## PC 18:1_20:1

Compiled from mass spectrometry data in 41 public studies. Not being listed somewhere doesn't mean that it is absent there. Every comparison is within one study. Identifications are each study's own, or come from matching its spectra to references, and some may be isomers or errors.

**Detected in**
- blood plasma (Homo sapiens)	5 studies
- MDA-MB-231 cells (Homo sapiens)	2 studies
- PANC-1 cells (Homo sapiens)	2 studies
- MIA PaCa-2 cells (Homo sapiens)	2 studies
- Hep3B cells (Homo sapiens)	2 studies
- brain (Mus musculus)	2 studies
- bone marrow-derived macrophages (Mus musculus)	2 studies
- basal ganglia (Mus musculus)	2 studies
- cerebellum (Mus musculus)	2 studies
- cerebral cortex (Mus musculus)	2 studies
- hippocampus (Mus musculus)	2 studies
- hypothalamus (Mus musculus)	2 studies
- medulla (Mus musculus)	2 studies
- midbrain (Mus musculus)	2 studies
- olfactory bulb (Mus musculus)	2 studies
- pons (Mus musculus)	2 studies
- thalamus (Mus musculus)	2 studies
- liver (Mus musculus)	2 studies
- right ventricle (Ovis aries)	2 studies
- 1771 cells (Canis lupus familiaris)	1 study
- 17CM98 cells (Canis lupus familiaris)	1 study
- Abram cells (Canis lupus familiaris)	1 study
- Angus cells (Canis lupus familiaris)	1 study
- Bliley cells (Canis lupus familiaris)	1 study
- C2 cells (Canis lupus familiaris)	1 study
- CML10C2 cells (Canis lupus familiaris)	1 study
- CML6M cells (Canis lupus familiaris)	1 study
- CMT12 cells (Canis lupus familiaris)	1 study
- CMT27 cells (Canis lupus familiaris)	1 study
- CTAC cells (Canis lupus familiaris)	1 study
- Cindy-HSA cells (Canis lupus familiaris)	1 study
- D17 cells (Canis lupus familiaris)	1 study
- DH82 cells (Canis lupus familiaris)	1 study
- Den-HSA cells (Canis lupus familiaris)	1 study
- Gracie cells (Canis lupus familiaris)	1 study
- HMPOS cells (Canis lupus familiaris)	1 study
- Jones cells (Canis lupus familiaris)	1 study
- Kinsey cells (Canis lupus familiaris)	1 study
- McKinley cells (Canis lupus familiaris)	1 study
- Moresco cells (Canis lupus familiaris)	1 study
- Nike cells (Canis lupus familiaris)	1 study
- OS24 cells (Canis lupus familiaris)	1 study
- OSA8 cells (Canis lupus familiaris)	1 study
- PARKS cells (Canis lupus familiaris)	1 study
- SB cells (Canis lupus familiaris)	1 study
- STSA-1 cells (Canis lupus familiaris)	1 study
- Tyler1 cells (Canis lupus familiaris)	1 study
- Tyler2 cells (Canis lupus familiaris)	1 study
- Yamane cells (Canis lupus familiaris)	1 study
- HEK293 cells (Homo sapiens)	1 study
- tongue (Homo sapiens)	1 study
- subcutaneous adipose tissue (Homo sapiens)	1 study
- visceral adipose tissue (Homo sapiens)	1 study
- HCT116 spheroids (Homo sapiens)	1 study
- HT-29 spheroids (Homo sapiens)	1 study
- aortic valve (Homo sapiens)	1 study
- U2OS cells (Homo sapiens)	1 study
- MCF-7 cells (Homo sapiens)	1 study
- T-47D cells (Homo sapiens)	1 study
- A549 cells (Homo sapiens)	1 study
- RCC4 cells (Homo sapiens)	1 study
- dorsolateral prefrontal cortex (Homo sapiens)	1 study
- brain (Mesocricetus auratus)	1 study
- ear skin (Mus musculus)	1 study
- eye (Mus musculus)	1 study
- kidney (Mus musculus)	1 study
- embryonic fibroblasts (Mus musculus)	1 study
- blood plasma (Mus musculus)	1 study
- KPC cells (Mus musculus)	1 study
- CD8+ T cells (Mus musculus)	1 study
- mPDAC1 cells (Mus musculus)	1 study
- pancreatic cancer cells (Mus musculus)	1 study
- cultured cells (Mycoplasma mycoides)	1 study
- white adipose tissue (Myotis lucifugus)	1 study
- blood serum (Rattus norvegicus)	1 study
- kidney (Rattus norvegicus)	1 study
- lung (Rattus norvegicus)	1 study
- optic chiasm (Xenopus laevis)	1 study
- optic tectum (Xenopus laevis)	1 study

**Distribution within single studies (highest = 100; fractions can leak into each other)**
- Mus musculus: medulla 100, pons 94, thalamus 74, cerebellum 69, down to hippocampus 27

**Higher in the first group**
- TLR2 ligand (48 h) vs untreated — bone marrow-derived macrophages from male C57BL/6J mice — 2.6x (n=4)
- TLR3 ligand (48 h) vs untreated — bone marrow-derived macrophages from male C57BL/6J mice — 2.5x (n=4)
- TLR4 ligand (48 h) vs untreated — bone marrow-derived macrophages from male C57BL/6J mice — 2.7x (n=4)
- TLR7 ligand (48 h) vs untreated — bone marrow-derived macrophages from male C57BL/6J mice — 3.3x (n=4); this study has 3 more such comparisons
- TLR3 ligand (24 h) vs untreated — bone marrow-derived macrophages differentiated in culture from C57BL/6J mice — 1.5x (n=4)
- TLR4 ligand (24 h) vs untreated — bone marrow-derived macrophages differentiated in culture from C57BL/6J mice — 1.6x (n=4)
- TLR2 ligand (48 h) vs untreated — bone marrow-derived macrophages differentiated in culture from C57BL/6J mice — 1.9x (n=4)
- TLR4 ligand (48 h) vs untreated — bone marrow-derived macrophages differentiated in culture from C57BL/6J mice — 2x (n=4); this study has 2 more such comparisons
- TLR2 ligand (48 h) vs untreated, wild type — bone marrow-derived macrophages from C57BL/6J mice — 2.1x (n=4)
- TLR3 ligand (48 h) vs untreated, wild type — bone marrow-derived macrophages from C57BL/6J mice — 1.8x (n=3)
- TLR4 ligand (48 h) vs untreated, wild type — bone marrow-derived macrophages from C57BL/6J mice — 2.1x (n=4)
- TLR2 ligand (48 h) vs untreated, TRIF knockout — bone marrow-derived macrophages from C57BL/6J mice — 1.7x (n=4); this study has 2 more such comparisons
- TLR2 ligand (48 h) vs untreated — bone marrow-derived macrophages from C57BL/6J mice — 2.2x (n=4)
- TLR3 ligand (48 h) vs untreated — bone marrow-derived macrophages from C57BL/6J mice — 2.1x (n=4)
- TLR4 ligand (48 h) vs untreated — bone marrow-derived macrophages from C57BL/6J mice — 2.6x (n=4)
- TLR7 ligand (48 h) vs untreated — bone marrow-derived macrophages from C57BL/6J mice — 2.6x (n=4); this study has 2 more such comparisons
- TLR3 ligand vs untreated — bone marrow-derived macrophages from C57BL/6J mice, wild-type — 1.6x (n=4)
- TLR4 ligand vs untreated — bone marrow-derived macrophages from C57BL/6J mice, wild-type — 2x (n=4)
- interferon-gamma vs untreated, in IFNAR knockout cells — bone marrow-derived macrophages from C57BL/6J mice, IFNAR knockout — 1.6x (n=4)
- TLR4 ligand vs untreated, in IFNAR knockout cells — bone marrow-derived macrophages from C57BL/6J mice, IFNAR knockout — 2x (n=4)
- hippuric acid pre-treatment vs none, both stimulated with LPS plus IFNγ — bone marrow-derived macrophages from mice — 32x (n=4)
- oleic acid (24 h) vs basal medium, in wild-type PNPLA3 cells — human Hep3B cells expressing wild-type PNPLA3 — 2.7x (n=12)
- oleic acid (24 h) vs basal medium, in PNPLA3(I148M) cells — human Hep3B cells expressing PNPLA3(I148M) — 2.9x (n=12)
- lipid-depleted vs lipid-replete serum, in RPMI — KrasG12D; Trp53-null mouse pancreatic ductal adenocarcinoma cells (mPDAC1) cultured in RPMI-1640 — 1.6x (n=3)
- GNB1 siRNA knockdown vs negative control siRNA — differentiated human subcutaneous adipocytes from cultured primary preadipocytes — 1.5x (n=3)

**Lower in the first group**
- acetylated LDL preload vs untreated — bone marrow-derived macrophages from male C57BL/6J mice — 2.2x (n=4)
- LPS plus IFNγ vs untreated — bone marrow-derived macrophages from mice — 58x (n=4)
- giredestrant (7 days) vs DMSO — human MCF-7 breast cancer cells — 2.1x (n=4)
- giredestrant (14 days) vs DMSO — human MCF-7 breast cancer cells — 2.7x (n=4)
- giredestrant (1 nM, 7 days) vs DMSO — human MCF-7 breast cancer cells — 2.1x (n=4)
- giredestrant plus palbociclib (7 days) vs DMSO — human MCF-7 breast cancer cells — 1.8x (n=4)
- tung oil-BSA vs fatty acid-free BSA, cells in TIFM — mouse mPDAC1 pancreatic cancer cells cultured in TIFM (tumor interstitial fluid medium) — 1.6x (n=3)
- giredestrant (1 nM, 7 days) vs DMSO — human T-47D breast cancer cells — 1.7x (n=4)
- giredestrant plus palbociclib (7 days) vs DMSO — human T-47D breast cancer cells — 2.9x (n=4)

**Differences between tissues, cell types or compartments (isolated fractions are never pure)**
- cerebellum vs cerebral cortex — brain regions of 92-week-old wild-type C57BL/6N mice — 1.7x higher (n=16)